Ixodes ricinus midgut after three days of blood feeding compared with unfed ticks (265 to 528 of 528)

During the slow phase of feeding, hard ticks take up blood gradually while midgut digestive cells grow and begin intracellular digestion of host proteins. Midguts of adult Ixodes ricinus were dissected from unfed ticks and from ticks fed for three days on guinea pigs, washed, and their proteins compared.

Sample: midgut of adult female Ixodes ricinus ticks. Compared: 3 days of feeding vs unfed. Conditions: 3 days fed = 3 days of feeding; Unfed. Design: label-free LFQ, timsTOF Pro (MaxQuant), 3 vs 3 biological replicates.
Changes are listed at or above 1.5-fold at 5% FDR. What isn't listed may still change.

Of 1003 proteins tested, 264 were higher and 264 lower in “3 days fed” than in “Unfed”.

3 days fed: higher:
Protein disulfide-isomerase (A0A0K8RJV4): 2.6×, 3/3 agree, q=0.001; putative 40s ribosomal protein s2 (A0A131XPR5): 2.6×, 3/3 agree, q=0.02; Putative biotinidase and vanin (A0A147BSS4): 2.6×, 3/3 agree, q=0.0007; putative epidermal growth factor receptor kinase substrate (Irseq_1009453): 2.6×, 3/3 agree, q=0.007; putative ras gtpase-activating protein-binding protein 2-like isoform x3 (A0A131XSV0): 2.6×, 3/3 agree, q=0.005; putative sorting nexin (A0A0K8R9L7): 2.5×, 3/3 agree, q=0.002; Putative cathepsin b (V5I2X9): 2.5×, 3/3 agree, q=0.0008; Putative cytochrome b5 cytochrome b5 cytochrome b5 (V5GX45): 2.5×, 3/3 agree, q=0.009; putative calcyclin-binding protein cacybp, partial (A0A147BVV1): 2.5×, 3/3 agree, q=0.008.
putative asparaginyl peptidase, partial (V5IFR2): 2.5×, 3/3 agree, q=0.003; Putative furin-like protease 2 (V5HDB3): 2.5×, 3/3 agree, q=0.003; Uncharacterized protein (A0A6B0V1A8): 2.4×, 3/3 agree, q=0.02; putative ribosomal protein l31 (A0A131Y753): 2.4×, 3/3 agree, q=0.002; putative ribonuclease inhibitor-like protein (A0A6B0VE57): 2.4×, 3/3 agree, q=0.02; Putative ribosomal protein l26 (A0A090X8D5): 2.4×, 3/3 agree, q=0.002; putative glycine--trna ligase (A0A131XQW6): 2.4×, 3/3 agree, q=0.005; putative arginine-trna ligase (V5IJX1): 2.4×, 3/3 agree, q=0.005; putative cathepsin b - signalP detected (Irseq_780802): 2.4×, 3/3 agree, q=0.009.
Putative ribosomal protein l22 (A0A131Y7V1): 2.3×, 3/3 agree, q=0.007; putative poly (V5HPP0): 2.2×, 3/3 agree, q=0.005; Putative cytochrome c oxidase subunit vib isoform 1 (V5II49): 2.2×, 3/3 agree, q=0.003; 40S ribosomal protein S23 (A0A0K8RC33): 2.2×, 3/3 agree, q=0.02; putative sorting nexin snx6/tfaf2 (A0A0K8RCM1): 2.2×, 3/3 agree, q=0.006; putative ribosomal protein l18a, partial (A0A131XXP3): 2.2×, 3/3 agree, q=0.005; Putative secreted protein (V5HM32): 2.2×, 3/3 agree, q=0.01; Peptidyl-prolyl cis-trans isomerase (A0A0K8R9U9): 2.2×, 3/3 agree, q=0.005; Putative 60s ribosomal protein (V5GYW2): 2.1×, 3/3 agree, q=0.02.
Putative heat shock protein 105 kDa (V5IFH4): 2.1×, 3/3 agree, q=0.002; Glutathione peroxidase (B6V3B5): 2.1×, 3/3 agree, q=0.001; putative threonyl-trna synthetase (V5I4X9): 2.1×, 3/3 agree, q=0.005; Clathrin heavy chain (V5GY25): 2.1×, 3/3 agree, q=0.01; 40S ribosomal protein SA (V5HHH1): 2.1×, 3/3 agree, q=0.005; DUF3456 domain-containing protein (A0A0K8R8U3): 2.1×, 3/3 agree, q=0.006; putative phosphatidylinositol transfer protein pdr16 (A0A131XVE0): 2.1×, 3/3 agree, q=0.04; putative secreted protein (A0A0K8RJW9): 2.1×, 3/3 agree, q=0.04; Probable methylmalonate-semialdehyde dehydrogenase [acylating], mitochondrial (A0A0K8RCI1): 2×, 3/3 agree, q=0.003.
10 kDa heat shock protein, mitochondrial (V5HMV9): 2×, 3/3 agree, q=0.01; Dolichyl-diphosphooligosaccharide--protein glycosyltransferase subunit 1 (A0A0K8RP16): 2×, 3/3 agree, q=0.04; putative translation elongation factor 2 (A0A131XQ15): 2×, 3/3 agree, q=0.003; putative ribosomal protein l12 (A0A0K8RH73): 2×, 3/3 agree, q=0.007; putative dihydrolipoamide succinyltransferase 2-oxoglutarate dehydrogenase e2 subunit (A0A131Y580): 2×, 3/3 agree, q=0.04; putative 40s ribosomal protein s9 (A0A0K8RGI0): 1.9×, 3/3 agree, q=0.04; putative transcriptional coactivator (V5GZ29): 1.9×, 3/3 agree, q=0.003; Putative 60s ribosomal protein l23 (A0A0K8R8C3): 1.9×, 3/3 agree, q=0.02; putative lysophosphatidic acid acyltransferase endophilin/sh3gl (A0A131XXF0): 1.9×, 3/3 agree, q=0.02.
Putative farnesoic acid o-methyltransferase (A0A090XAT2): 1.9×, 3/3 agree, q=0.007; putative 60 kda heat shock protein mitochondrial, partial (V5HJX1): 1.9×, 3/3 agree, q=0.005; Heat shock protein 83 (A0A0K8R8N9): 1.9×, 3/3 agree, q=0.02; putative swelling dependent chloride channel (V5HCP6): 1.9×, 3/3 agree, q=0.02; putative steroid reductase required for elongation of the very long chain fatty acids - signalP detected - 5 predicted membrane helices (Irseq_892576): 1.9×, 3/3 agree, q=0.02; putative eukaryotic translation initiation factor 3 subunit d (A0A131XSG9): 1.9×, 3/3 agree, q=0.008; Putative elongation factor 1-beta (A0A131XUJ4): 1.9×, 3/3 agree, q=0.005; Ir86-1 protein (E5D589): 1.9×, 3/3 agree, q=0.01; Ubiquitin-like modifier-activating enzyme 5 (A0A0K8R4T7): 1.9×, 3/3 agree, q=0.04.
Translationally-controlled tumor protein homolog (A0A0K8R9F2): 1.8×, 3/3 agree, q=0.004; putative cox4 neighbor (V5GS64): 1.8×, 3/3 agree, q=0.02; putative low-density lipoprotein receptor - signalP detected (Irseq_956615): 1.8×, 3/3 agree, q=0.04; putative trna-splicing ligase rtcb dermacentor reticulatus (V5HPV6): 1.8×, 3/3 agree, q=0.04; putative epoxide hydrolase 1 precursor - 23 OH-glycosylation sites - signalP detected (seqSigP-830581): 1.8×, 3/3 agree, q=0.04; putative calponin (A0A0K8RAJ7): 1.8×, 3/3 agree, q=0.03; EF-hand domain-containing protein (A0A0K8RJF7): 1.8×, 3/3 agree, q=0.03; Putative trna-binding protein (A0A0K8REP7): 1.8×, 3/3 agree, q=0.01; Nucleoside diphosphate kinase (A0A0K8R3L7): 1.8×, 3/3 agree, q=0.02.
Protein FAM136A (A0A131YA81): 1.7×, 3/3 agree, q=0.03; Putative rab7 member ras oncoprotein family (V5IJI8): 1.7×, 3/3 agree, q=0.04; putative elongation factor-1 gamma (A0A147BVT1): 1.7×, 3/3 agree, q=0.04; protein phosphatase 1 catalytic subunit beta isoform 1 - 13 OH-glycosylation sites - 13 NetOglyc sites (A0A0K8RBK9): 1.7×, 3/3 agree, q=0.03; putative citrate synthase (A0A131Y0R0): 1.7×, 3/3 agree, q=0.03; putative creatine kinase, partial (A0A131Y4M7): 1.6×, 3/3 agree, q=0.03; putative cell adhesion molecule - signalP detected (seqSigP-1028548): 1.6×, 3/3 agree, q=0.03; Putative cathepsin l-like cysteine proteinase b (A0A0K8REA0): 1.6×, 3/3 agree, q=0.04; putative adenylate kinase (A0A131Y064): 1.6×, 3/3 agree, q=0.03.
putative 60s acidic ribosomal protein p1, partial (A0A131Y769): 1.6×, 3/3 agree, q=0.009; Putative huntingtin-interacting protein (A0A0K8RIL4): 1.6×, 3/3 agree, q=0.04; putative 40s ribosomal protein s16 (A0A0K8RLV6): 1.6×, 3/3 agree, q=0.03; putative succinate dehydrogenase flavoprotein subunit, partial (A0A6B0VGH0): 1.5×, 3/3 agree, q=0.05; putative moesin/ezrin/radixin protein 1 (A0A090XC63): 1.5×, 3/3 agree, q=0.03; Putative elongation factor 1 beta/delta chain (A0A0K8R705): 1.5×, 3/3 agree, q=0.04; putative succinate dehydrogenase (V5ICH4): 1.5×, 3/3 agree, q=0.04; putative nad-dependent malate dehydrogenase (A0A0K8RNA0): 1.5×, 3/3 agree, q=0.03.

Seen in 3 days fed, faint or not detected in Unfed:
putative ribosomal protein, partial (A0A0K8R808): 3/3 replicates; putative alanyl-trna synthetase (A0A131Y3G4): 3/3 replicates; putative niemann-pick - signalP detected - Conserved membrane protein putative - 13 predicted membrane helices (V5IFV0): 3/3 replicates; Putative secreted stromal cell-derived factor 2 (A0A0K8RFW7): 3/3 replicates; Putative tetratricopeptide repeat protein 1 (A0A0K8RG60): 3/3 replicates; 3-hydroxy-3-methylglutarate-CoA lyase (A0A0K8R5V4): 3/3 replicates; putative serine palmitoyltransferase 1 (A0A131XRK8): 3/3 replicates; putative grp - signalP detected (V5IC11): 3/3 replicates; Protein transport protein SEC23 (A0A147BVT2): 3/3 replicates; putative ddrgk domain-containing protein 1 - signalP detected (A0A0K8R6S9): 3/3 replicates; putative ribosomal protein s25 (A0A131Y714): 3/3 replicates.
putative bicoid mrna stability factor (A0A131Y1Z0): 3/3 replicates; Oleoyl-[acyl-carrier-protein] hydrolase (V5GRS4): 3/3 replicates; putative s-adenosylmethionine synthetase (A0A131XZS9): 3/3 replicates; putative cathepsin d (A4GTA5): 3/3 replicates; EGF-like domain-containing protein (A0A0K8R6E0): 3/3 replicates; Putative uridine phosphorylase (V5GYM2): 3/3 replicates; O-phosphoserine phosphohydrolase (A0A131XXJ9): 3/3 replicates; Putative bag family molecular chaperone regulator 2 (A0A0K8RAP9): 3/3 replicates; putative tick serine proteinase, partial (A0A131Y9D4): 3/3 replicates; Phosphotransferase (A0A0K8RD96): 3/3 replicates; cGMP-dependent protein kinase (A0A6B0VF11): 3/3 replicates.
Putative nadhubiquinone oxidoreductase ndufb8/ashi subunit (A0A0K8RA26): 3/3 replicates; putative ergic-53 and ergl type 1 transmembrane protein (Irseq_826207): 3/3 replicates; putative matricellular protein osteonectin/sparc/bm-40 (A0A131Y217): 3/3 replicates; putative ribosomal protein l35, partial (A0A131Y659): 3/3 replicates; Putative ran-binding protein ranbp1 (V5HLK0): 3/3 replicates; Putative mam domain protein (V5ICU3): 3/3 replicates; Putative myosin class i heavy chain (A0A6B0VHX8): 3/3 replicates; Eukaryotic translation initiation factor 2A (A0A131XP25): 3/3 replicates; putative ras-related protein (A0A131Y7G0): 3/3 replicates; putative tata-binding protein-interacting protein (A0A147BT45): 3/3 replicates; Putative serine/arginine repetitive matrix 2 (V5HD53): 3/3 replicates.
putative fatty acid amide hydrolase (Irseq_1021693): 3/3 replicates; putative gamma-glutamylcysteine synthetase (A0A0K8RH23): 3/3 replicates; Putative camp-regulated phosphoprotein 19 (V5HRF9): 3/3 replicates; Egal-1 winged helix domain-containing protein (V5HYK7): 3/3 replicates; putative papa - 21 OH-glycosylation sites - signalP detected (seqSigP-719728): 3/3 replicates; putative heat shock protein (V5HTD4): 3/3 replicates; putative muscleblind-like protein, partial (A0A131Y4G5): 3/3 replicates; Putative 60s ribosomal protein (V5HG21): 3/3 replicates; Putative coated pit (A0A0K8RHH2): 3/3 replicates; THAP-type domain-containing protein (V5IFM7): 3/3 replicates; Putative zinc finger protein (A0A147BSV3): 3/3 replicates.
Conserved secreted protein precursor (A0A147BG64): 3/3 replicates; putative mitochondrial ribosomal protein s34 ixodes ricinus (A0A0K8RIE4): 3/3 replicates; Cold shock domain-containing protein e1 (A0A6B0VF51): 3/3 replicates; Putative 39s ribosomal protein l41 (A0A0K8RL53): 3/3 replicates; Sphingomyelin phosphodiesterase (V5ICD7): 3/3 replicates; Putative clu1/clua/tif31 involved in mitochondrial morphology/distribution (V5HV73): 3/3 replicates; Putative amidase (V5IBL8): 3/3 replicates; Mitochondrial import inner membrane translocase subunit TIM50 (V5ICE6): 3/3 replicates.

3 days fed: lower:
putative ml domain-containing protein (V5GNQ9): 2.9×, 2/2 agree, q=0.03; RRM domain-containing protein (A0A131XUM8): 2.9×, 3/3 agree, q=0.0004; putative cysteinyl peptidase - signalP detected (A0A0K8RDY9): 2.8×, 3/3 agree, q=0.002; Putative substrate adhesion-dependent cell spreading (V5ICQ8): 2.8×, 3/3 agree, q=0.0008; putative sodium/potassium-transporting atpase subunit alpha, partial (A0A147BVM6): 2.8×, 3/3 agree, q=0.001; putative eukaryotic translation initiation factor 4e binding protein - probable fragment - 10 OH-glycosylation sites (V5IHV4): 2.8×, 3/3 agree, q=0.007; putative imp dehydrogenase/gmp reductase (A0A131Y187): 2.8×, 3/3 agree, q=0.0002; Putative medium-chain acyl-coa dehydrogenase (A0A0K8RJ68): 2.8×, 3/3 agree, q=0.0005; Putative y-box-binding protein 2-a (V5HE81): 2.8×, 3/3 agree, q=0.006; Putative nebulin repeat protein (V5HNG2): 2.7×, 3/3 agree, q=0.002; putative copper chaperone atox1 copper chaperone atox1 ixodes ricinus (A0A0K8R7L2): 2.7×, 3/3 agree, q=0.001; putative carbonyl reductase (A0A0K8REZ9): 2.7×, 3/3 agree, q=0.001; putative electron transfer flavoprotein ubiquinone oxidoreductase (V5HSY5): 2.7×, 3/3 agree, q=0.004; putative peroxisomal 3-ketoacyl-coa-thiolase (A0A090X8Q1): 2.7×, 3/3 agree, q=0.02.
Superoxide dismutase (A0A0K8RHC8): 2.6×, 3/3 agree, q=0.002; Putative macrophage migration inhibitory factor (A0A0K8RC31): 2.5×, 2/2 agree, q=0.009; Putative secreted protein (A0A0K8RBZ0): 2.5×, 3/3 agree, q=0.03; Putative zinc-binding protein of the histidine triad hit family (A0A0K8R5P4): 2.5×, 2/2 agree, q=0.02; Putative death-associated protein 1 (V5HKX7): 2.4×, 3/3 agree, q=0.007; Nucleoprotein TPR (A0A147BH31): 2.4×, 3/3 agree, q=0.003; Putative ubiquitin-conjugating enzyme e2 (A0A0K8RBW6): 2.4×, 3/3 agree, q=0.01; Peptidyl-prolyl cis-trans isomerase (V5IHW2): 2.4×, 3/3 agree, q=0.001; putative conserved plasma membrane protein, partial (A0A131XQ53): 2.4×, 2/2 agree, q=0.03; Putative nucleolar and coiled-body phosphoprotein 1 (V5HXI6): 2.4×, 3/3 agree, q=0.003; putative s-adenosylcysteine hydrolase (A0A131Y342): 2.4×, 3/3 agree, q=0.002; putative eukaryotic (A0A0K8RFL9): 2.3×, 2/2 agree, q=0.04; Putative beta-spectrin (V5HC54): 2.3×, 3/3 agree, q=0.0008; putative protein (A0A131XXW9): 2.3×, 3/3 agree, q=0.005.
Putative regulatory subunit of protein phosphatase 1 ppz1p and subunit of ppcdc (A0A0K8RIT7): 2.2×, 3/3 agree, q=0.02; putative fkbp-type peptidyl-prolyl cis-trans isomerase (A0A131Y1M2): 2.2×, 2/2 agree, q=0.009; putative vitronectin receptor (Irseq_1009641): 2.2×, 3/3 agree, q=0.02; putative bisphosphate 3-nucleotidase bpnt1/inositol polyphosphate 1-phosphatase (A0A131XXM0): 2.2×, 2/2 agree, q=0.02; putative annexin - 13 OH-glycosylation sites - 13 NetOglyc sites (A0A0K8RNH5): 2.2×, 3/3 agree, q=0.02; Putative translation elongation factor ef-1alpha (V5H318): 2.2×, 3/3 agree, q=0.04; putative ribosome bioproteinis protein (V5IK14): 2.2×, 3/3 agree, q=0.02; putative pfkb family carbohydrate kinase (A0A131XX10): 2.2×, 3/3 agree, q=0.02; putative manganese superoxide dismutase ixodes ricinus (A0A131XZ58): 2.2×, 3/3 agree, q=0.02; Putative mitochondrial/plastidial beta-ketoacyl-acp reductase (V5GY84): 2.2×, 3/3 agree, q=0.02; putative glutathione s-transferase ixodes ricinus (A0A147BI33): 2.2×, 3/3 agree, q=0.007; 2-phospho-D-glycerate hydro-lyase (A0A0K8RCB1): 2.2×, 3/3 agree, q=0.003; Adenylosuccinate lyase (V5HYY4): 2.2×, 3/3 agree, q=0.03; putative the pb1 domain found in tfg protein, partial (A0A131Y5I8): 2.1×, 3/3 agree, q=0.009.
Methenyltetrahydrofolate cyclohydrolase (A0A0K8R6D3): 2.1×, 3/3 agree, q=0.004; Triosephosphate isomerase (A0A131Y250): 2.1×, 3/3 agree, q=0.02; putative mitochondrial translation elongation factor ef-tsmt (A0A147BHT9): 2.1×, 3/3 agree, q=0.03; putative glucosamine-6-phosphate isomerase (A0A131Y4H0): 2.1×, 3/3 agree, q=0.007; Putative ca2+-binding actin-bundling protein (A0A6B0VFB5): 2.1×, 3/3 agree, q=0.0008; putative toll-like receptor 7 - signalP detected - GPI anchored (Irseq_783023): 2.1×, 2/2 agree, q=0.03; Putative actin-binding cytoskeleton protein filamin (A0A6B0VGE8): 2×, 3/3 agree, q=0.005; putative actin depolymerizing factor (A0A0K8RLA6): 2×, 3/3 agree, q=0.03; Putative microtubule-associated protein rp/eb family member 3 isoform 3 (V5GX96): 2×, 2/2 agree, q=0.02; putative aminomethyl transferase (V5H1R2): 2×, 3/3 agree, q=0.007; Glyoxylate reductase 1 homolog (V5HVK5): 2×, 2/2 agree, q=0.03; Coiled-coil tumor protein d52 (A0A090XC04): 2×, 3/3 agree, q=0.04; putative methyltransferase (A0A131Y3K3): 2×, 2/2 agree, q=0.03; putative fibrillarin, partial (V5HCC4): 1.9×, 2/2 agree, q=0.03.
putative programmed cell death protein - signalP detected (V5HQ08): 1.9×, 3/3 agree, q=0.03; AIR carboxylase (A0A131XVF9): 1.9×, 3/3 agree, q=0.006; Putative rna-binding protein musashi/mrna cleavage and polyadenylation factor i complex (V5IF11): 1.9×, 3/3 agree, q=0.008; putative microtubule-actin cross-linking factor 1 isoform x9, partial (A0A131XX60): 1.9×, 3/3 agree, q=0.01; Putative hu li tai shao (V5GZD5): 1.9×, 3/3 agree, q=0.005; Putative non-specific serine/threonine protein kinase (A0A6B0VI28): 1.9×, 3/3 agree, q=0.04; Glycerol-3-phosphate dehydrogenase (A0A131Y0F2): 1.9×, 3/3 agree, q=0.04; putative proteasome beta type-7 subunit (A0A0K8R709): 1.9×, 3/3 agree, q=0.01; putative conserved secreted protein precursor, partial (A0A131Y7C4): 1.9×, 3/3 agree, q=0.02; putative enoyl-coa hydratase (A0A131XXT4): 1.8×, 3/3 agree, q=0.02; putative g-protein beta subunit (A0A131XY76): 1.8×, 3/3 agree, q=0.02; putative glycosyl transferase family 8 (A0A131YC41): 1.8×, 3/3 agree, q=0.04; putative fructose-biphosphate aldolase (A0A0K8RL54): 1.8×, 3/3 agree, q=0.003; putative camp-dependent protein kinase type i regulatory subunit isoform 1 (V5HPW3): 1.8×, 2/2 agree, q=0.04.
putative aconitase/aconitase aconitase superfamily (V5I183): 1.8×, 3/3 agree, q=0.02; putative proteasome alpha type 5 (A0A0K8RHF0): 1.8×, 3/3 agree, q=0.04; putative aldh family 1and 2 (A0A6B0VEL5): 1.8×, 3/3 agree, q=0.02; Putative splicing factor proline-and glutamine-rich (V5HZA2): 1.7×, 3/3 agree, q=0.02; putative late endosomal/lysosomal adaptor mapk and mtor activator 1 rhipicephalus pulchellus (A0A0K8RRY2): 1.7×, 3/3 agree, q=0.02; putative nad+ adp-ribosyltransferase - probable fragment (Irseq_958027): 1.7×, 3/3 agree, q=0.02; Histone H2A (A0A0K8RIJ1): 1.7×, 3/3 agree, q=0.006; putative hydroxysteroid dehydrogenase-like protein 2 (A0A131XUN1): 1.7×, 3/3 agree, q=0.02; putative 46 kda nuclear protein (A0A131XU38): 1.7×, 2/2 agree, q=0.03; putative ca2+-binding protein regucalcin/smp30 inorganic ion transport and metabolism (Irseq_668728): 1.7×, 3/3 agree, q=0.04; putative nadp binding domain of methylene-tetrahydrofolate dehydrogenase/cyclohydrolase - probable fragment - signalP detected (seqSigP-699861): 1.7×, 3/3 agree, q=0.03; Integrin beta (V5GLP5): 1.7×, 3/3 agree, q=0.04; Putative histone h1 (A0A0K8RAB8): 1.7×, 3/3 agree, q=0.03; putative rna polymerase sigma factor (A0A131Y497): 1.7×, 3/3 agree, q=0.05.
putative prohibitin (A0A131Y2B4): 1.6×, 3/3 agree, q=0.02; putative talin, partial (A0A131XZA4): 1.5×, 3/3 agree, q=0.02.

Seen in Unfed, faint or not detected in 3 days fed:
putative galactokinase (A0A131XZZ7): 3/3 replicates; Putative sulfotransferase (V5IGY2): 3/3 replicates; Putative 26s proteasome regulatory complex atpase rpt4 (A0A0K8RD11): 3/3 replicates; putative sorbin and sh3 domain-containing protein, partial (A0A131XXJ8): 3/3 replicates; Putative gamma-interferon inducible lysosomal thiol reductase (A0A0K8RMQ6): 3/3 replicates; Putative peptidase u34 dipeptidase (A0A090XA56): 3/3 replicates; Tubulin alpha chain (A0A147BVJ7): 3/3 replicates; putative fkbp-type peptidyl-prolyl cis-trans isomerase (A0A0K8R613): 3/3 replicates; putative attractin and platelet-activating factor acetylhydrolase (A0A131XY88): 3/3 replicates; putative cytoskeletal regulator flightless-i, partial (A0A131Y1N0): 3/3 replicates; putative splicing factor arginine/serine-rich 13a danio rerio zgc65772 protein danio rerio (A0A090X7T9): 3/3 replicates; Nuclear pore complex protein (V5HT13): 3/3 replicates; Putative neural cell adhesion molecule l1 (V5HV71): 3/3 replicates; Hipothetical protein (A0A0K8R8L2): 3/3 replicates; putative replication factor-a protein 1 - probable fragment (V5IEU7): 3/3 replicates; Glutathione S-transferase kappa (V5HN49): 3/3 replicates; putative nuclear pore complex protein, partial (A0A6B0VH32): 3/3 replicates.
Protein phosphatase 1b (V5HML2): 3/3 replicates; putative 15-hydroxyprostaglandin dehydrogenase (A0A131Y3I7): 3/3 replicates; Putative acyl-coa synthetase (V5HBP3): 3/3 replicates; Putative cell adhesion molecule (A0A090XDS0): 3/3 replicates; putative chromatin organization modifier domain protein (A0A147BDM2): 3/3 replicates; putative programmed cell death protein (A0A131XV53): 3/3 replicates; putative oxalyl-coa decarboxylase (A0A0K8RHN3): 3/3 replicates; urocanate hydratase (A0A147BLE5): 3/3 replicates; putative catalytically inactive chitinase-like lectin - signalP detected (A0A131XVV1): 3/3 replicates; putative splicing factor u2af large subunit rrm superfamily (A0A131Y3N6): 3/3 replicates; putative microtubule-associated protein - 14 OH-glycosylation sites - 14 NetOglyc sites (V5HZ67): 3/3 replicates; Protein-L-isoaspartate O-methyltransferase (V5IIE8): 3/3 replicates; Uncharacterized protein (V5I3D7): 3/3 replicates; Corrinoid adenosyltransferase (A0A0K8RLE7): 3/3 replicates; Putative til domain protein (A0A0K8RMJ2): 3/3 replicates; Pyruvate carboxylase (V5IFQ2): 3/3 replicates; Putative secreted protein (V5HJ36): 3/3 replicates.
Putative k-cl cotransporter (V5GL04): 3/3 replicates; putative acyl-coa synthetase, partial (A0A147BJF0): 3/3 replicates; Putative collagen alpha 1xviii chain (A0A090XDR4): 3/3 replicates; Tripeptidyl-peptidase 2 (V5IDQ3): 3/3 replicates; protein phosphatase 2c - 11 OH-glycosylation sites - 11 NetOglyc sites (V5HHN3): 3/3 replicates; 5-3 exoribonuclease (V5HYK4): 3/3 replicates; Putative d-ribose metabolic process (V5I1I4): 3/3 replicates; putative mitochondrial inner membrane organizing system protein 1 dermacentor reticulatus - signalP detected (A0A6B0U516): 3/3 replicates; Putative muscle-specific protein (A0A0K8RA60): 3/3 replicates; Putative secreted protein (A0A147BSY4): 3/3 replicates; putative syntrophins type gamma (A0A131XYJ5): 3/3 replicates; Putative secreted protein (V5HSV7): 3/3 replicates.